== YPEL5 Protein yippee-like 5, Homo sapiens ==

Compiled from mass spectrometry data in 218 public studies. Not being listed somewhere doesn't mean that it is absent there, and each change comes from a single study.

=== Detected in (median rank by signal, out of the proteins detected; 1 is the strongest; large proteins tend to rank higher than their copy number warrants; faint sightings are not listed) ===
• Huh7 cells (Homo sapiens with Dengue virus) [#180 of 1800 (1 study)]
• Huh7 cells (Homo sapiens with Zika virus) [#220 of 1800 (1 study)]
• Huh7 cells (Homo sapiens with Poliovirus) [#400 of 1800 (1 study)]
• skin fibroblasts [#2000 of 7300 (2 studies, 1200 to 2700)]
• teratoma [#1800 of 3400 (1 study)]
• HFF-1 cells [#2600 of 6500 (2 studies, 180 to 4900)]
• A431 cells [#2900 of 7900 (3 studies, 2800 to 4800)]
• HFFF-TERT fibroblasts (Homo sapiens with human cytomegalovirus) [#2800 of 7300 (1 study)]
• skin organoid epidermis [#2800 of 7100 (1 study)]
• melanoma cells [#2900 of 7400 (1 study)]
• Flp-In T-REx 293 cells [#3100 of 8300 (1 study)]
• stratum corneum [#2000 of 3500 (1 study)]
• MD55A3 cells [#3100 of 7700 (1 study)]
• cultured adipocytes [#2700 of 6000 (1 study)]
• microglia [#3000 of 7200 (1 study)]
• IMR-90 cells [#3400 of 7500 (1 study)]
• OPM-2 cells [#3700 of 8100 (1 study)]
• macrophages [#2600 of 3900 (1 study)]
• H460 cells [#3400 of 6500 (1 study)]
• SK-N-BE(2)-C cells [#3000 of 4700 (1 study)]
• MIA PaCa-2 cells [#3700 of 7400 (2 studies, 2800 to 4700)]
• dermal fibroblasts [#3700 of 7100 (2 studies, 3000 to 4400)]
• embryonic stem cells [#3700 of 7200 (1 study)]
• K029A cells [#3600 of 6600 (1 study)]
• A375 cells [#4000 of 8000 (4 studies, 3600 to 5900)]
• Ishikawa cells [#3700 of 6800 (1 study)]
• SK-MEL-239 cells [#3100 of 4700 (1 study)]
• HUVEC-CS cells [#3500 of 5900 (1 study)]
• A375R cells [#3400 of 5600 (1 study)]
• THP-1 macrophages [#3600 of 6300 (2 studies, 2500 to 4700)]
• neutrophils [#3200 of 5000 (1 study)]
• A549-ACE2 cells [#3600 of 6300 (1 study)]
• MV4-11 cells [#4300 of 8400 (2 studies, 4000 to 4500)]
• leukemic stem/progenitor cells [#4100 of 7800 (1 study)]
• NCI-H2030 cells [#3700 of 6200 (1 study)]
• DKFZ-BT66 cells [#3600 of 5700 (1 study)]
• T2 cells [#3300 of 4700 (1 study)]
• PANC-1 cells [#4300 of 8200 (2 studies, 4200 to 4400)]
• HEK293T cells [#4300 of 8100 (9 studies, middle half 4000 to 4800)]
• VCaP cells [#4000 of 7100 (1 study)]
• K562 cells [#4100 of 7500 (10 studies, middle half 3700 to 4600)]
• jejunal enteroids [#3900 of 6700 (1 study)]
• Jurkat cells [#4200 of 7500 (5 studies, 4000 to 6100)]
• DU145 cells [#3800 of 6200 (2 studies, 3500 to 4100)]
• articular chondrocytes [#4100 of 7200 (1 study)]
• breast [#3800 of 5900 (1 study)]
• fibroblasts [#3800 of 6000 (2 studies, 2700 to 4900)]
• MCF10A cells [#4500 of 8300 (2 studies, 4100 to 4900)]
• A549-ACE2 cells (Homo sapiens with Severe acute respiratory syndrome coronavirus 2) [#3900 of 6300 (1 study)]
• PSN1 cells [#4700 of 8900 (1 study)]
• HFFF-TERT fibroblasts (Homo sapiens with Human betaherpesvirus 5) [#4200 of 7000 (2 studies, 3600 to 4800)]
• NCI-H1975 cells [#4500 of 7900 (1 study)]
• HMC3 cells [#4600 of 8200 (1 study)]
• LPS141 cells [#4100 of 6600 (1 study)]
• Merkel cell carcinoma xenograft tumor (Homo sapiens with Mus musculus) [#5300 of 11000 (1 study)]
• iPSC-derived cardiomyocytes [#4100 of 6400 (2 studies, 3800 to 4300)]
• cervical squamous cell carcinoma cells [#4100 of 6300 (1 study)]
• iPSC-derived midbrain progenitor cells [#4200 of 6700 (1 study)]
• HT-1080 cells [#4200 of 6600 (2 studies, 3100 to 5300)]
• cancer-associated fibroblasts [#4100 of 6400 (1 study)]
• peripheral blood mononuclear cells [#4200 of 6600 (1 study)]
• SW480 cells [#4800 of 8500 (1 study)]
• MDA-MB-231 cells [#4800 of 8500 (6 studies, 4100 to 6400)]
• BT-20 cells [#4700 of 8100 (1 study)]
• TIG-3 cells [#4300 of 6700 (1 study)]
• SK-MEL-2 cells [#4200 of 6600 (1 study)]
• mesenchymal stem cells [#4600 of 7500 (1 study)]
• granulosa cells [#4000 of 5700 (1 study)]
• LX-2 cells [#4500 of 7300 (2 studies, 4300 to 4700)]
• HCT116 cells [#5000 of 8700 (3 studies, 3100 to 5800)]
• Huh7 cells [#4700 of 7800 (6 studies, 190 to 6700)]
• MEG-01 cells [#4600 of 7300 (2 studies, 4200 to 4900)]
• HMy2.C1R cells [#4700 of 7700 (1 study)]
• BJ-5ta cells [#4300 of 6400 (1 study)]
• trophectoderm-like cells [#5000 of 8600 (1 study)]
• lentoid bodies [#5000 of 8700 (1 study)]
• breast tumor [#4400 of 6700 (1 study)]
• SK-MEL-147 cells [#4800 of 8000 (1 study)]
• SEM cells [#4900 of 8100 (1 study)]
• HEK293 Flp-In cells [#5000 of 8400 (1 study)]
• pancreatic neuroendocrine neoplasm [#4500 of 7000 (1 study)]
• hepatic stellate cells [#4400 of 6400 (1 study)]
• cerebral organoids [#4800 of 7800 (1 study)]
• Hep3B2.1-7 cells [#4400 of 6600 (1 study)]
• 22Rv1 cells [#4700 of 7300 (1 study)]
• iPSC-derived dopaminergic neurons [#5100 of 8800 (1 study)]
• cultured cancer cells [#5000 of 8300 (1 study)]
• Huh7 cells (Homo sapiens with MERS coronavirus) [#4600 of 6900 (1 study)]
• LP-1 cells [#5000 of 8100 (1 study)]
• lymphoma cell lines [#5300 of 9100 (1 study)]
• U2OS cells [#5200 of 8700 (3 studies, 4900 to 5600)]
• LM2 cells [#4700 of 7400 (1 study)]
• OECM-1 cells [#4500 of 6700 (1 study)]
• mobilized peripheral blood CD34+ cells [#5000 of 8300 (1 study)]
• lung adenocarcinoma cells [#4700 of 7100 (2 studies, 3700 to 5700)]
• OCI-Ly1 cells [#4900 of 7900 (1 study)]
• MCF7 cells [#5000 of 8000 (3 studies, 3800 to 5500)]
• HepG2 cells [#4900 of 7800 (5 studies, 2700 to 5700)]
• fibroblasts (Homo sapiens with Human betaherpesvirus 5) [#4600 of 6900 (1 study)]
• BT-474 cells [#5000 of 8000 (2 studies, 4200 to 5800)]
• OVCAR-3 cells [#5200 of 8700 (2 studies, 5000 to 5400)]
• HEK293 cells [#4900 of 7700 (13 studies, middle half 4300 to 5100)]
• A549 cells [#5000 of 8100 (6 studies, 3200 to 5900)]
• DLD-1 cells [#5400 of 9300 (2 studies, 5000 to 5900)]
• cancer cell lines [#4600 of 6600 (1 study)]
• RKO cells [#4900 of 7400 (1 study)]
• U-87 MG cells [#5000 of 7900 (2 studies, 4700 to 5300)]
• fibroblasts (Homo sapiens with Murine respirovirus) [#4900 of 7300 (1 study)]
• OV81.2 cells [#4800 of 7200 (1 study)]
• BLM cells [#5000 of 7700 (1 study)]
• THP-1 macrophages (Homo sapiens with Vaccinia virus) [#4900 of 7200 (1 study)]
• MCF7 and T47D cells [#5000 of 7400 (1 study)]
• PC-3 cells [#5000 of 7600 (3 studies, 5000 to 5600)]
• synovial membrane [#4900 of 7000 (1 study)]
• SH-SY5Y cells [#5400 of 8500 (4 studies, 4400 to 6300)]
• lung [#5900 of 9800 (2 studies, 5800 to 5900)]
• SW1463 cells [#5500 of 8600 (1 study)]
• T-REx-293 cells [#5600 of 8900 (1 study)]
• H441 cells [#5200 of 7700 (2 studies, 5000 to 5500)]
• MDA-MB-468 cells [#6200 of 11000 (1 study)]
• A-498 cells [#5200 of 7400 (1 study)]
• induced pluripotent stem cells [#5400 of 8000 (5 studies, 4100 to 6500)]
• SU.86.86 cells [#5400 of 7900 (1 study)]
• Huh7 cells (Homo sapiens with Severe acute respiratory syndrome coronavirus 2) [#5300 of 7600 (1 study)]
• SK-MEL-28 cells [#6300 of 11000 (1 study)]
• SW620 cells [#5400 of 7900 (1 study)]
• NALM-6 cells [#5600 of 8100 (1 study)]
• NCI-H660 cells [#6100 of 9500 (1 study)]
• prostate cancer cells [#6200 of 9600 (1 study)]
• mammary xenograft tumor (Homo sapiens with Mus musculus) [#5700 of 8100 (1 study)]
• HaCaT cells [#6000 of 9000 (2 studies, 5600 to 6300)]
• iPSC-derived macrophages [#6100 of 9100 (1 study)]
• colorectal tumor [#6600 of 10000 (1 study)]
• LS180 cells [#6900 of 11000 (1 study)]
• embryoid bodies [#6500 of 9500 (1 study)]
• 1321N1 cells [#7500 of 11000 (1 study)]

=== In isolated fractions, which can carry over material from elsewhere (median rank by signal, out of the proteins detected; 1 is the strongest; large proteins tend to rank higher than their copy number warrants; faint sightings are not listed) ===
• Huh7 cells, polysomes (Homo sapiens with Poliovirus) [#51 of 990 (1 study)]
• Huh7 cells, polysomes [#52 of 990 (1 study)]
• Huh7 cells, polysomes (Homo sapiens with Dengue virus) [#61 of 880 (1 study)]
• Huh7 cells, polysomes (Homo sapiens with Zika virus) [#68 of 960 (1 study)]
• IMR-90 cells, insoluble fraction [#2200 of 7300 (1 study)]

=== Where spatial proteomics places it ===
• cytosol [HEK293 cells]

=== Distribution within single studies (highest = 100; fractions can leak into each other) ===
• autonomic ganglia cancer cell lines 100, endometrium cancer cell lines 82, bone cancer cell lines 77, central nervous system cancer cell lines 73, down to large intestine cancer cell lines 43
• HCC1419 cells 100, BT-20 cells 88, MDA-MB-157 cells 81, SUM149PT cells 75, down to CAL-51 cells 51
• A375 cells 100, SK-MEL-3 cells 84, RPMI-7951 cells 65, SH-4 cells 53, down to G-361 cells 41
• MIA PaCa-2 cells 100, Panc 10.05 cells 27, PANC-1 cells 24, SW1990 cells 22, down to AsPC-1 cells 1

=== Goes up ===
• dBET6-resistant vs parental [human A1847 ovarian cancer cells]: 1.6-fold (n=4)
• vemurafenib (24 h) vs untreated [human A375 melanoma cells]: 1.5-fold (n=3)
• doxycycline-induced EWSR1-FLI1 knockdown vs untreated [human A673 Ewing sarcoma cells with doxycycline-inducible EWSR1-FLI1 shRNA]: 1.9-fold (n=3)
• doxycycline-induced EWSR1-FLI1 knockdown vs untreated [human CHLA-10 Ewing sarcoma cells with doxycycline-inducible EWSR1-FLI1 shRNA]: 1.5-fold (n=3)
• covalent PIN1 inhibitor CL41 vs DMSO [cultured human cells]: 1.5-fold (n=2)
• covalent PIN1 inhibitor CL71 vs DMSO [cultured human cells]: 1.7-fold (n=2)
• polychromatophilic stage vs late basophilic stage [FACS-sorted erythroid cells from in vitro differentiation of human CD34+ hematopoietic stem and progenitor cells]: 1.7-fold (n=4)
• orthochromatic stage vs polychromatophilic stage [FACS-sorted erythroid cells from in vitro differentiation of human CD34+ hematopoietic stem and progenitor cells]: 2.4-fold (n=4)
• doxycycline-induced EWSR1-ERG knockdown vs untreated [human EW-3 Ewing sarcoma cells with doxycycline-inducible EWSR1-ERG shRNA]: 1.9-fold (n=3)
• YRDC knockdown vs control knockdown, both in high threonine medium [human GSC456 glioblastoma stem cells]: 1.6-fold (n=4)
• auxin-induced UPF1 depletion (12 h) vs DMSO [human HCT116 cells with auxin-inducible degron-tagged UPF1]: 1.7-fold (n=3)
• auxin-induced UPF1 depletion (15 h) vs DMSO [human HCT116 cells with auxin-inducible degron-tagged UPF1]: 1.7-fold (n=5)
• auxin-induced UPF1 depletion (18 h) vs DMSO [human HCT116 cells with auxin-inducible degron-tagged UPF1]: 1.9-fold (n=5)
• auxin-induced UPF1 depletion (24 h) vs DMSO [human HCT116 cells with auxin-inducible degron-tagged UPF1]: 1.8-fold (n=4)
• ATP5F1B knockout vs wild type [human HEK293 cells]: 1.5-fold (n=3)
• FBXO31 D334N vs wild-type FBXO31, both induced with Shield-1 for 12 h [FBXO31-knockout human HEK293T cells carrying Shield-1-inducible DD-FLAG-FBXO31]: 1.4-fold (n=3)
• MG132 vs DMSO in complete medium [human HEK293T cells]: 1.9-fold (n=4)
• MG132 vs DMSO in cysteine-free medium [human HEK293T cells]: 1.5-fold (n=4)
• MG132 (from 2 h after infection) vs no MG132, in vaccinia virus infection at 12 h [human HFFF-TERT fibroblasts]: 2.3-fold (n=3)
• elesclomol with CuCl2 vs vehicle (DMSO) [human HT-1080 fibrosarcoma cells]: 2.9-fold (n=3)
• PHD2 and GSTP1 double knockout vs control [human HT29 colorectal cancer cells]: 2.1-fold (n=3)
• Inflachromene (5 days) vs untreated [proliferative early-passage human IMR90 lung fibroblasts]: 3.6-fold (n=3)
• 8 uM Bortezomib (4 h) vs untreated, proliferative cells [human IMR90 lung fibroblasts]: 1.8-fold (n=4)
• 8 uM Bortezomib (4 h) vs untreated, senescent cells [human IMR90 lung fibroblasts]: 1.8-fold (n=4)
• Ngn2-induced neurons (18 days) vs hiPSCs [human hiPSC-derived Ngn2-induced neurons vs human hiPSCs]: 5-fold (n=2)
• CTL019 CAR-T cells (3 days) vs no CAR-T cells, non-targeting control [human JeKo-1 mantle cell lymphoma cells with CRISPR activation]: 2.2-fold (n=3)
• pitavastatin (24 h) vs DMSO, in BRAF-inhibitor resistant cells [human K029A melanoma cells]: 1.3-fold (n=3)
• pitavastatin (24 h) vs DMSO, in LacZ-expressing cells [chronically BRAF-inhibitor adapted human K029A melanoma cells]: 1.3-fold (n=3)
• PMA vs untreated, in SNORD127-inactivated cells [human K562 cells with SNORD127 gene inactivated]: 1.9-fold (n=3)
• PMA vs untreated, in SNORD91A-inactivated cells [human K562 cells with SNORD91A gene inactivated]: 2.1-fold (n=4)
• 10 nM R1881 vs ethanol vehicle [human LNCaP cells grown in charcoal-stripped serum medium]: 1.6-fold (n=3)
• STARD7 shRNA knockdown vs control shRNA [human MCF7 breast cancer cells]: 1.5-fold (n=3)
• doxycycline-induced EWSR1-FLI1 knockdown vs untreated [human MHH-ES-1 Ewing sarcoma cells with doxycycline-inducible EWSR1-FLI1 shRNA]: 2.5-fold (n=3)
• ALKAL2 with lorlatinib vs ALKAL2 alone, 24 h [human NB1 neuroblastoma cells]: 1.4-fold (n=2)
• 3 nM carfilzomib (16 h) vs DMSO [human OPM2 multiple myeloma cells]: 1.4-fold (n=3)
• 5 uM brequinar (24 h) vs DMSO [human PaTu-8902 pancreatic cancer cells]: 1.5-fold (n=3)
• 500 nM brequinar (7 days) vs DMSO [human PaTu-8902 pancreatic cancer cells]: 1.6-fold (n=3)
• 5 uM brequinar (7 days) vs DMSO [human PaTu-8902 pancreatic cancer cells]: 2-fold (n=3)
• doxycycline-induced EWSR1-FLI1 knockdown vs untreated [human POE Ewing sarcoma cells with doxycycline-inducible EWSR1-FLI1 shRNA]: 1.7-fold (n=3)
• doxycycline-induced EWSR1-FLI1 knockdown vs untreated [human RD-ES Ewing sarcoma cells with doxycycline-inducible EWSR1-FLI1 shRNA]: 1.7-fold (n=3)
• miR-143 mimic vs scrambled control miRNA [primary human retinal endothelial cells]: 1.8-fold (n=4)
• palbociclib alone (enlarged) vs palbociclib plus Torin1 for 6 days [human RPE1 cells arrested in G1 with palbociclib]: 1.4-fold (n=3)
• CTCF degradation by IAA (48 h) vs untreated [human SEM B-cell acute lymphoblastic leukemia cells carrying an auxin-inducible degron on CTCF]: 1.4-fold (n=3)
• heterozygous USP7 knockout vs wild type, differentiated [human SH-SY5Y neuroblastoma cells]: 5.4-fold (n=3)
• hypoxia vs normoxia, both at pH 7.4 [human SW1222 colorectal cancer cells]: 1.9-fold (n=3)
• PMA-differentiated M0 macrophages vs undifferentiated THP-1 monocytes [PMA-differentiated human THP-1 macrophages vs human THP-1 cells]: 1.6-fold (n=3)
• laminar shear stress vs static [human umbilical vein endothelial cells (HUVEC) cultured under flow or static conditions]: 1.5-fold (n=4)
• TBXT-inhibiting DARPin D4 vs control DARPin E3_5, both with non-targeting sgRNA [human UM-Chor1 chordoma cells expressing Cas9]: 2-fold (n=3)
• TBXT-inhibiting DARPin D4 vs control DARPin E3_5, both with IGFBP3 knockout [human UM-Chor1 chordoma cells expressing Cas9]: 1.8-fold (n=3)
• reconditioning with whole blood vs decellularized [tissue-engineered human veins]: 1.5-fold (n=15)

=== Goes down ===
• EBV infection (4 days) vs uninfected [primary B cells isolated from human peripheral blood and cultured]: 1.3-fold (n=3)
• novel reassortant OROV infection vs mock [brain organoids derived from human induced pluripotent stem cells]: 2.7-fold (n=3)
• HSV-1 infection 36 h vs 0 h [human gingival fibroblasts cultured in vitro]: 1.7-fold (n=3)
• HSV-1 infection 48 h vs 0 h [human gingival fibroblasts cultured in vitro]: 1.7-fold (n=3)
• HSV-1 infection 72 h vs 0 h [human gingival fibroblasts cultured in vitro]: 1.6-fold (n=3)
• MFN2-FLAG re-expression vs MFN2 knockout [human HEK293 cells]: 1.6-fold (n=5)
• Torin2 (24 h) vs DMSO [human HMC3 microglial cells]: 1.7-fold (n=3)
• poliovirus (3 h) vs mock [polysomes isolated from human Huh7 cells]: 3-fold (n=3)
• poliovirus (4 h) vs mock [polysomes isolated from human Huh7 cells]: 2.6-fold (n=3)
• iPSC 201B7 vs parental dermal fibroblasts [human induced pluripotent stem cells 201B7 vs human dermal fibroblasts HDF1388 in culture]: 1.8-fold (n=3)
• day 60 vs day 5 of maturation, cTnC D65A mutant [human iPSC-derived cardiomyocytes]: 5.6-fold (n=3)
• day 10 of neuronal differentiation vs undifferentiated iPSCs [human KOLF2.1J iPSCs differentiated into neurons in culture]: 1.6-fold (n=5)
• day 14 of neuronal differentiation vs undifferentiated iPSCs [human KOLF2.1J iPSCs differentiated into neurons in culture]: 1.8-fold (n=5)
• day 21 of neuronal differentiation vs undifferentiated iPSCs [human KOLF2.1J iPSCs differentiated into neurons in culture]: 1.6-fold (n=5)
• day 28 of neuronal differentiation vs undifferentiated iPSCs [human KOLF2.1J iPSCs differentiated into neurons in culture]: 2.7-fold (n=5)
• chronic BRAF-inhibitor resistant vs parental, both DMSO-treated [human K029A melanoma cells]: 1.4-fold (n=3)
• pitavastatin plus GGPP vs pitavastatin alone, in BRAF-inhibitor resistant cells [human K029A melanoma cells]: 1.3-fold (n=3)
• LNCaP prostate cancer cells vs benign RWPE-1 cells, both in MEM [human LNCaP prostate cancer cells vs human RWPE-1 benign prostate epithelial cells]: 1.7-fold (n=3)
• differentiated vs undifferentiated, wild type [human SH-SY5Y neuroblastoma cells]: 2.6-fold (n=3)

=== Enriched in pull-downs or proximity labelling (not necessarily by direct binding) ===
• IL-12alpha co-IP vs empty vector, both UV-irradiated [co-immunoprecipitates from transfected human cells]: 93-fold (n=3)
• IL-23alpha co-IP vs empty vector, both UV-irradiated [co-immunoprecipitates from transfected human cells]: 7.8-fold (n=3)
• 3xFLAG-UBE2H WT pull-down vs mock [anti-FLAG pull-downs from human HEK293 cells]: 40-fold (n=3)
• ubiquitin pull-down vs empty beads [Strep-Tactin pull-downs from human HEK293T cell lysate]: 47-fold (n=3)
• Strep-tagged ubiquitin pull-down vs empty beads [Strep-Tactin pull-downs from human HEK293T whole cell extract]: quantified only in Ub wild type (n=3)
• LCA5 pull-down vs RAF1 control pull-down, in Cas9 control cells [Strep/FLAG-tag pull-downs from human HEK293T cells]: 5.9-fold (n=4)
• LCA5 pull-down vs RAF1 control pull-down, in TTC30A/B double knockout cells [Strep/FLAG-tag pull-downs from human HEK293T cells]: quantified only in double-KO LCA5 (n=4)
• HA-PRRC2B long pull-down vs HA-mCherry control [anti-HA pull-downs from human HEK293T cells transiently expressing HA-tagged proteins]: quantified only in PRRC2B long (n=4)
• VPS72 antibody IP vs GFP antibody IP [native mononucleosome chromatin immunoprecipitates from human HEK293T cells]: quantified only in VPS72 IP (n=2)
• anti-ER pull-down vs rabbit IgG, both DMSO-treated [RIME pull-downs from human MCF7 cells]: quantified only in ER DMSO (n=4)
• CXXC1 pull-down vs IgG control [anti-IgG, anti-CXXC1 and anti-SETD1 immunoprecipitations from human multiple myeloma cells]: quantified only in CXXC1 IP (n=4)
• V5-CT45 pull-down vs V5 alone [anti-V5 pull-downs from human OVCAR5 ovarian cancer cells]: quantified only in OVCAR5 V5-CT45 (n=3)

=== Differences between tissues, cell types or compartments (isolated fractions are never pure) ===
• nuclear vs cytoplasmic fraction, mock-infected [Homo sapiens foreskin fibroblasts]: 5.1-fold higher (n=3)

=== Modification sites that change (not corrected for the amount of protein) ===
• S121 phosphorylation (P62699): DYRK1A(WT)-SFB overexpression vs parental [human RPE-1 retinal pigment epithelial cells]: 1.3-fold higher (n=4)